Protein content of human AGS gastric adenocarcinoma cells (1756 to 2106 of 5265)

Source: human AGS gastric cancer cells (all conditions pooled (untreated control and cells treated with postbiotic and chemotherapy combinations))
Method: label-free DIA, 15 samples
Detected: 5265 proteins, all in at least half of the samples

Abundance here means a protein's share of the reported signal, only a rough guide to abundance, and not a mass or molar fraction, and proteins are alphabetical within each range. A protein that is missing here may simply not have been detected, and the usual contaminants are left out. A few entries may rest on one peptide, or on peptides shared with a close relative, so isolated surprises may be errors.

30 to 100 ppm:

| symbol | description |
| --- | --- |
| ABCD3 | ATP-binding cassette sub-family D member 3 |
| ABI1 | Abl interactor 1 |
| ACAD9 | Complex I assembly factor ACAD9, mitochondrial |
| ACADSB | Short/branched chain specific acyl-CoA dehydrogenase, mitochondrial |
| ACAT2 | Acetyl-CoA acetyltransferase, cytosolic |
| ACSL4 | Long-chain-fatty-acid--CoA ligase 4 |
| ACTG1 | Actin, cytoplasmic 2 |
| ALDH1B1 | Aldehyde dehydrogenase X, mitochondrial |
| ALG1 | Chitobiosyldiphosphodolichol beta-mannosyltransferase |
| AP1G2 | AP-1 complex subunit gamma-like 2 |
| APOBEC3B | DNA dC->dU-editing enzyme APOBEC-3B |
| APOBEC3C | DNA dC->dU-editing enzyme APOBEC-3C |
| APRT | Adenine phosphoribosyltransferase |
| ARF5 | ADP-ribosylation factor 5 |
| ARGLU1 | Arginine and glutamate-rich protein 1 |
| ARL2 | ADP-ribosylation factor-like protein 2 |
| ARL6IP1 | ADP-ribosylation factor-like protein 6-interacting protein 1 |
| ARL8B | ADP-ribosylation factor-like protein 8B |
| ATOX1 | Copper transport protein ATOX1 |
| ATP1B3 | Sodium/potassium-transporting ATPase subunit beta-3 |
| ATP2B4 | Plasma membrane calcium-transporting ATPase 4 |
| ATP5MK | ATP synthase F(0) complex subunit k, mitochondrial |
| BAG3 | BAG family molecular chaperone regulator 3 |
| BOLA1 | BolA-like protein 1 |
| BPNT2 | Golgi-resident adenosine 3',5'-bisphosphate 3'-phosphatase |
| BRI3BP | BRI3-binding protein |
| BTAF1 | TATA-binding protein-associated factor 172 |
| BYSL | Bystin |
| CARS2 | Probable cysteine--tRNA ligase, mitochondrial |
| CCDC47 | PAT complex subunit CCDC47 |
| CCDC86 | Coiled-coil domain-containing protein 86 |
| CCDC90B | Coiled-coil domain-containing protein 90B, mitochondrial |
| CCS | Copper chaperone for superoxide dismutase |
| CCZ1B/CCZ1 | Vacuolar fusion protein CCZ1 homolog B |
| CDK2 | Cyclin-dependent kinase 2 |
| CDKN1A | Cyclin-dependent kinase inhibitor 1 |
| CDKN2AIPNL | CDKN2AIP N-terminal-like protein |
| CERS2 | Ceramide synthase 2 |
| CFAP20 | Cilia- and flagella-associated protein 20 |
| CHERP | Calcium homeostasis endoplasmic reticulum protein |
| CHMP3 | Charged multivesicular body protein 3 |
| CLDN4 | Claudin-4 |
| CLINT1 | Clathrin interactor 1 |
| CLPP | ATP-dependent Clp protease proteolytic subunit, mitochondrial |
| CMPK1 | UMP-CMP kinase |
| CNNM4 | Metal transporter CNNM4 |
| COPS2 | COP9 signalosome complex subunit 2 |
| COPS4 | COP9 signalosome complex subunit 4 |
| COPS7A | COP9 signalosome complex subunit 7a |
| CPPED1 | Serine/threonine-protein phosphatase CPPED1 |
| CPSF3 | Cleavage and polyadenylation specificity factor subunit 3 |
| CRIP2 | Cysteine-rich protein 2 |
| CRK | Adapter molecule crk |
| CRYBG2 | Beta/gamma crystallin domain-containing protein 2 |
| CSTF1 | Cleavage stimulation factor subunit 1 |
| CSTF3 | Cleavage stimulation factor subunit 3 |
| CUL3 | Cullin-3 |
| CUL4A | Cullin-4A |
| CUTA | Protein CutA |
| CYRIB | CYFIP-related Rac1 interactor B |
| DAZAP1 | DAZ-associated protein 1 |
| DBT | Lipoamide acyltransferase component of branched-chain alpha-keto acid dehydrogenase complex, mitochondrial |
| DDRGK1 | DDRGK domain-containing protein 1 |
| DENR | Density-regulated protein |
| DERL1 | Derlin-1 |
| DGKA | Diacylglycerol kinase alpha |
| DNAJA3 | DnaJ homolog subfamily A member 3, mitochondrial |
| DNAJC1 | DnaJ homolog subfamily C member 1 |
| DNAJC10 | DnaJ homolog subfamily C member 10 |
| DNAJC19 | Mitochondrial import inner membrane translocase subunit TIM14 |
| DNPEP | Aspartyl aminopeptidase |
| DUSP3 | Dual specificity protein phosphatase 3 |
| DYNC1LI1 | Cytoplasmic dynein 1 light intermediate chain 1 |
| EBNA1BP2 | Probable rRNA-processing protein EBP2 |
| ECI2 | Enoyl-CoA delta isomerase 2 |
| EDC4 | Enhancer of mRNA-decapping protein 4 |
| EIF2AK2 | Interferon-induced, double-stranded RNA-activated protein kinase |
| EIF2B1 | Translation initiation factor eIF2B subunit alpha |
| ELAC2 | Zinc phosphodiesterase ELAC protein 2 |
| ELOVL1 | Very long chain fatty acid elongase 1 |
| EMC2 | ER membrane protein complex subunit 2 |
| EMC3 | ER membrane protein complex subunit 3 |
| EMC6 | ER membrane protein complex subunit 6 |
| EMD | Emerin |
| ENDOD1 | Endonuclease domain-containing 1 protein |
| ERGIC3 | Endoplasmic reticulum-Golgi intermediate compartment protein 3 |
| ERLIN2 | Erlin-2 |
| ERMP1 | Endoplasmic reticulum metallopeptidase 1 |
| ESD | S-formylglutathione hydrolase |
| ETFB | Electron transfer flavoprotein subunit beta |
| EXOC4 | Exocyst complex component 4 |
| EXOC7 | Exocyst complex component 7 |
| FAHD1 | Oxaloacetate tautomerase FAHD1, mitochondrial |
| FAM3C | Protein FAM3C |
| FAM98A | Protein FAM98A |
| FLOT1 | Flotillin-1 |
| FRG1 | Protein FRG1 |
| FUNDC2 | FUN14 domain-containing protein 2 |
| FYTTD1 | UAP56-interacting factor |
| G3BP2 | Ras GTPase-activating protein-binding protein 2 |
| GAA | Lysosomal alpha-glucosidase |
| GAPVD1 | GTPase-activating protein and VPS9 domain-containing protein 1 |
| GAR1 | H/ACA ribonucleoprotein complex subunit 1 |
| GATD3 | Glutamine amidotransferase-like class 1 domain-containing protein 3, mitochondrial |
| GDA | Guanine deaminase |
| GDF15 | Growth/differentiation factor 15 |
| GFOD2 | Glucose-fructose oxidoreductase domain-containing protein 2 |
| GGA1 | ADP-ribosylation factor-binding protein GGA1 |
| GGCT | Gamma-glutamylcyclotransferase |
| GHITM | Growth hormone-inducible transmembrane protein |
| GM2A | Ganglioside GM2 activator |
| GMPPB | Mannose-1-phosphate guanylyltransferase catalytic subunit beta |
| GNPNAT1 | Glucosamine 6-phosphate N-acetyltransferase |
| GOT1 | Aspartate aminotransferase, cytoplasmic |
| GPS1 | COP9 signalosome complex subunit 1 |
| GTF2A2 | Transcription initiation factor IIA subunit 2 |
| GTF3C3 | General transcription factor 3C polypeptide 3 |
| GYS1 | Glycogen [starch] synthase, muscle |
| HCCS | Holocytochrome c-type synthase |
| HDAC10 | Polyamine deacetylase HDAC10 |
| HDHD5 | Haloacid dehalogenase-like hydrolase domain-containing 5 |
| HINT2 | Adenosine 5'-monophosphoramidase HINT2 |
| HIP1R | Huntingtin-interacting protein 1-related protein |
| HK2 | Hexokinase-2 |
| HSPBP1 | Hsp70-binding protein 1 |
| IBA57 | Iron-sulfur cluster assembly factor IBA57, mitochondrial |
| IFT25 | Intraflagellar transport protein 25 homolog |
| IGBP1 | Immunoglobulin-binding protein 1 |
| IGF2BP2 | Insulin-like growth factor 2 mRNA-binding protein 2 |
| IGF2R | Cation-independent mannose-6-phosphate receptor |
| INPP5E | Phosphatidylinositol polyphosphate 5-phosphatase type IV |
| ITPRID2 | Protein ITPRID2 |
| KANK2 | KN motif and ankyrin repeat domain-containing protein 2 |
| KLC1 | Kinesin light chain 1 |
| LAMTOR2 | Ragulator complex protein LAMTOR2 |
| LARP1 | La-related protein 1 |
| LIN7C | Protein lin-7 homolog C |
| LNPEP | Leucyl-cystinyl aminopeptidase |
| LPCAT3 | Lysophospholipid acyltransferase 5 |
| LPP | Lipoma-preferred partner |
| LRRC40 | Leucine-rich repeat-containing protein 40 |
| LRRFIP1 | Leucine-rich repeat flightless-interacting protein 1 |
| LUC7L | Putative RNA-binding protein Luc7-like 1 |
| LUC7L2 | Putative RNA-binding protein Luc7-like 2 |
| LYPLAL1 | Lysophospholipase-like protein 1 |
| MAN1B1 | Endoplasmic reticulum mannosyl-oligosaccharide 1,2-alpha-mannosidase |
| MAN2C1 | Alpha-mannosidase 2C1 |
| MAPK14 | Mitogen-activated protein kinase 14 |
| MAVS | Mitochondrial antiviral-signaling protein |
| MBNL1 | Muscleblind-like protein 1 |
| MCCC2 | Methylcrotonoyl-CoA carboxylase beta chain, mitochondrial |
| METAP1 | Methionine aminopeptidase 1 |
| MGST3 | Glutathione S-transferase 3, mitochondrial |
| MIA3 | Transport and Golgi organization protein 1 homolog |
| MICOS10 | MICOS complex subunit MIC10 |
| MMGT1 | ER membrane protein complex subunit 5 |
| MOB1B/MOB1A | MOB kinase activator 1B |
| MRPL1 | Large ribosomal subunit protein uL1m |
| MRPL13 | Large ribosomal subunit protein uL13m |
| MRPL18 | Large ribosomal subunit protein uL18m |
| MRPL21 | Large ribosomal subunit protein bL21m |
| MRPL38 | Large ribosomal subunit protein mL38 |
| MRPL44 | Large ribosomal subunit protein mL44 |
| MRPL47 | Large ribosomal subunit protein uL29m |
| MRPL50 | Large ribosomal subunit protein mL50 |
| MRPL57 | Large ribosomal subunit protein mL63 |
| MRPS16 | Small ribosomal subunit protein bS16m |
| MRPS17 | Small ribosomal subunit protein uS17m |
| MRPS25 | Small ribosomal subunit protein mS25 |
| MRPS26 | Small ribosomal subunit protein mS26 |
| MRPS31 | Small ribosomal subunit protein mS31 |
| MRPS7 | Small ribosomal subunit protein uS7m |
| MSH2 | DNA mismatch repair protein Msh2 |
| MSH5 | MutS protein homolog 5 |
| MTA3 | Metastasis-associated protein MTA3 |
| MTHFS | 5-formyltetrahydrofolate cyclo-ligase |
| MYCBP | c-Myc-binding protein |
| MYL9 | Myosin regulatory light polypeptide 9 |
| MYO9B | Unconventional myosin-IXb |
| NAE1 | NEDD8-activating enzyme E1 regulatory subunit |
| NAGK | N-acetyl-D-glucosamine kinase |
| NDUFA9 | NADH dehydrogenase [ubiquinone] 1 alpha subcomplex subunit 9, mitochondrial |
| NDUFAF2 | NADH dehydrogenase [ubiquinone] 1 alpha subcomplex assembly factor 2 |
| NDUFB6 | NADH dehydrogenase [ubiquinone] 1 beta subcomplex subunit 6 |
| NDUFS7 | NADH dehydrogenase [ubiquinone] iron-sulfur protein 7, mitochondrial |
| NDUFV1 | NADH dehydrogenase [ubiquinone] flavoprotein 1, mitochondrial |
| NOL11 | Nucleolar protein 11 |
| NPLOC4 | Nuclear protein localization protein 4 homolog |
| NPTN | Neuroplastin |
| NSDHL | Sterol-4-alpha-carboxylate 3-dehydrogenase, decarboxylating |
| NT5C2 | Cytosolic purine 5'-nucleotidase |
| NUCB1 | Nucleobindin-1 |
| NUMB | Protein numb homolog |
| NUP54 | Nucleoporin p54 |
| NUP58 | Nucleoporin p58/p45 |
| NUP98 | Nuclear pore complex protein Nup98-Nup96 |
| NXF1 | Nuclear RNA export factor 1 |
| OGA | Protein O-GlcNAcase |
| OGT | UDP-N-acetylglucosamine--peptide N-acetylglucosaminyltransferase 110 kDa subunit |
| OPA3 | Optic atrophy 3 protein |
| OTUB1 | Ubiquitin thioesterase OTUB1 |
| OXCT1 | Succinyl-CoA:3-ketoacid coenzyme A transferase 1, mitochondrial |
| PARD6B | Partitioning defective 6 homolog beta |
| PBXIP1 | Pre-B-cell leukemia transcription factor-interacting protein 1 |
| PDCD11 | Protein RRP5 homolog |
| PDXDC1 | Pyridoxal-dependent decarboxylase domain-containing protein 1 |
| PFDN5 | Prefoldin subunit 5 |
| PFKFB2 | 6-phosphofructo-2-kinase/fructose-2,6-bisphosphatase 2 |
| PICALM | Phosphatidylinositol-binding clathrin assembly protein |
| PIGK | GPI-anchor transamidase |
| PIN4 | Peptidyl-prolyl cis-trans isomerase NIMA-interacting 4 |
| PKP2 | Plakophilin-2 |
| PKP3 | Plakophilin-3 |
| PLB1 | Phospholipase B1, membrane-associated |
| POLD1 | DNA polymerase delta catalytic subunit |
| POLDIP2 | Polymerase delta-interacting protein 2 |
| POLR1E | DNA-directed RNA polymerase I subunit RPA49 |
| POLR2E | DNA-directed RNA polymerases I, II, and III subunit RPABC1 |
| POLR2L | DNA-directed RNA polymerases I, II, and III subunit RPABC5 |
| POM121C | Nuclear envelope pore membrane protein POM 121C |
| PPIG | Peptidyl-prolyl cis-trans isomerase G |
| PPIH | Peptidyl-prolyl cis-trans isomerase H |
| PPP3R1 | Calcineurin subunit B type 1 |
| PRCC | Proline-rich protein PRCC |
| PRKACA | cAMP-dependent protein kinase catalytic subunit alpha |
| PRKD2 | Serine/threonine-protein kinase D2 |
| PRP4K | Serine/threonine-protein kinase PRP4 homolog |
| PRPF3 | U4/U6 small nuclear ribonucleoprotein Prp3 |
| PSIP1 | PC4 and SFRS1-interacting protein |
| PSMB3 | Proteasome subunit beta type-3 |
| PSMG1 | Proteasome assembly chaperone 1 |
| PTCD3 | Small ribosomal subunit protein mS39 |
| PTMA | Prothymosin alpha |
| PTPA | Serine/threonine-protein phosphatase 2A activator |
| PTRHD1 | Putative peptidyl-tRNA hydrolase PTRHD1 |
| PURA | Transcriptional activator protein Pur-alpha |
| PWP2 | Periodic tryptophan protein 2 homolog |
| RAB1A | Ras-related protein Rab-1A |
| RAB3GAP2 | Rab3 GTPase-activating protein non-catalytic subunit |
| RAB9A | Ras-related protein Rab-9A |
| RABGGTA | Geranylgeranyl transferase type-2 subunit alpha |
| RAD50 | DNA repair protein RAD50 |
| RAE1 | mRNA export factor RAE1 |
| RALA | Ras-related protein Ral-A |
| RANBP3 | Ran-binding protein 3 |
| RBM3 | RNA-binding protein 3 |
| RBM42 | RNA-binding protein 42 |
| RBX1 | E3 ubiquitin-protein ligase RBX1 |
| RDH13 | Retinol dehydrogenase 13 |
| REEP5 | Receptor expression-enhancing protein 5 |
| REEP6 | Receptor expression-enhancing protein 6 |
| RER1 | Protein RER1 |
| RFC4 | Replication factor C subunit 4 |
| RHOA | Transforming protein RhoA |
| RIOX1 | Ribosomal oxygenase 1 |
| RIPK1 | Receptor-interacting serine/threonine-protein kinase 1 |
| RIPK4 | Receptor-interacting serine/threonine-protein kinase 4 |
| RNF114 | E3 ubiquitin-protein ligase RNF114 |
| RNF20 | E3 ubiquitin-protein ligase BRE1A |
| RNF40 | E3 ubiquitin-protein ligase BRE1B |
| RNMT | mRNA cap guanine-N(7) methyltransferase |
| RPA2 | Replication protein A 32 kDa subunit |
| RPP40 | Ribonuclease P protein subunit p40 |
| RPRD1B | Regulation of nuclear pre-mRNA domain-containing protein 1B |
| RRAGA | Ras-related GTP-binding protein A |
| RRAGC | Ras-related GTP-binding protein C |
| RRP1 | Ribosomal RNA processing protein 1 homolog A |
| RTN3 | Reticulon-3 |
| S100A4 | Protein S100-A4 |
| SACM1L | Phosphatidylinositol-3-phosphatase SAC1 |
| SAP30BP | SAP30-binding protein |
| SCAMP2 | Secretory carrier-associated membrane protein 2 |
| SDF2L1 | Stromal cell-derived factor 2-like protein 1 |
| SDHD | Succinate dehydrogenase [ubiquinone] cytochrome b small subunit, mitochondrial |
| SEC63 | Translocation protein SEC63 homolog |
| SEL1L | Protein sel-1 homolog 1 |
| SEPTIN10 | Septin-10 |
| SETD3 | Actin-histidine N-methyltransferase |
| SEZ6L2 | Seizure 6-like protein 2 |
| SF3A2 | Splicing factor 3A subunit 2 |
| SLC16A3 | Monocarboxylate transporter 4 |
| SLC25A22 | Mitochondrial glutamate carrier 1 |
| SLC30A7 | Zinc transporter 7 |
| SLC35A2 | UDP-galactose translocator |
| SMARCC1 | SWI/SNF complex subunit SMARCC1 |
| SMC1A | Structural maintenance of chromosomes protein 1A |
| SPAG9 | C-Jun-amino-terminal kinase-interacting protein 4 |
| SPRYD4 | SPRY domain-containing protein 4 |
| SPTB | Spectrin beta chain, erythrocytic |
| SRC | Proto-oncogene tyrosine-protein kinase Src |
| SRP72 | Signal recognition particle subunit SRP72 |
| SRRM1 | Serine/arginine repetitive matrix protein 1 |
| STAT1 | Signal transducer and activator of transcription 1-alpha/beta |
| STAT3 | Signal transducer and activator of transcription 3 |
| STUB1 | E3 ubiquitin-protein ligase CHIP |
| STX3 | Syntaxin-3 |
| SULT2B1 | Sulfotransferase 2B1 |
| SUMF2 | Inactive C-alpha-formylglycine-generating enzyme 2 |
| SUN1 | SUN domain-containing protein 1 |
| SUPT4H1 | Transcription elongation factor SPT4 |
| SYS1 | Protein SYS1 homolog |
| TACSTD2 | Tumor-associated calcium signal transducer 2 |
| TAX1BP3 | Tax1-binding protein 3 |
| TENM3 | Teneurin-3 |
| TEX2 | Testis-expressed protein 2 |
| THYN1 | Thymocyte nuclear protein 1 |
| TIA1 | Cytotoxic granule associated RNA binding protein TIA1 |
| TIMM23 | Mitochondrial import inner membrane translocase subunit Tim23 |
| TIMM9 | Mitochondrial import inner membrane translocase subunit Tim9 |
| TM9SF1 | Transmembrane 9 superfamily member 1 |
| TMA7 | Translation machinery-associated protein 7 |
| TMEM11 | Transmembrane protein 11, mitochondrial |
| TMEM123 | Porimin |
| TMEM258 | Dolichyl-diphosphooligosaccharide--protein glycosyltransferase subunit TMEM258 |
| TMX2 | Thioredoxin-related transmembrane protein 2 |
| TMX3 | Protein disulfide-isomerase TMX3 |
| TOLLIP | Toll-interacting protein |
| TOP2B | DNA topoisomerase 2-beta |
| TRAM1 | Translocating chain-associated membrane protein 1 |
| TRAPPC1 | Trafficking protein particle complex subunit 1 |
| TRAPPC4 | Trafficking protein particle complex subunit 4 |
| TSN | Translin |
| TSPAN8 | Tetraspanin-8 |
| TSTD1 | Thiosulfate:glutathione sulfurtransferase |
| TUBB1 | Tubulin beta-1 chain |
| TXN2 | Thioredoxin, mitochondrial |
| U2SURP | U2 snRNP-associated SURP motif-containing protein |
| UBAP2L | Ubiquitin-associated protein 2-like |
| UBE2H | Ubiquitin-conjugating enzyme E2 H |
| UBLCP1 | Ubiquitin-like domain-containing CTD phosphatase 1 |
| UBXN1 | UBX domain-containing protein 1 |
| UFC1 | Ubiquitin-fold modifier-conjugating enzyme 1 |
| UQCRH | Cytochrome b-c1 complex subunit 6, mitochondrial |
| UQCRQ | Cytochrome b-c1 complex subunit 8 |
| USP9X | Ubiquitin carboxyl-terminal hydrolase 9X |
| UTP15 | U3 small nucleolar RNA-associated protein 15 homolog |
| UTRN | Utrophin |
| VARS1 | Valine--tRNA ligase |
| VKORC1 | Vitamin K epoxide reductase complex subunit 1 |
| WARS2 | Tryptophan--tRNA ligase, mitochondrial |
| WDR3 | WD repeat-containing protein 3 |
| WDR5 | WD repeat-containing protein 5 |
| WRNIP1 | ATPase WRNIP1 |
| XPO7 | Exportin-7 |
| XPOT | Exportin-T |
| XRCC1 | DNA repair protein XRCC1 |
| YME1L1 | ATP-dependent zinc metalloprotease YME1L1 |
| ZC3H11A | Zinc finger CCCH domain-containing protein 11A |
| ZNF813 | Zinc finger protein 813 |
| ZNRD2 | Protein ZNRD2 |
| ZRANB2 | Zinc finger Ran-binding domain-containing protein 2 |